## nxf1 (Nuclear RNA export factor 1) in Danio rerio [F1Q7H6]

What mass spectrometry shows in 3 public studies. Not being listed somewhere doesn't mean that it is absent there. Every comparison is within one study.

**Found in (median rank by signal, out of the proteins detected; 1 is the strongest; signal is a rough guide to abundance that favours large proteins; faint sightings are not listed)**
- embryo — no. 3300 of 7700 (1 study)
- larva — no. 3000 of 6000 (1 study)
- larval trunk — no. 4700 of 6800 (1 study)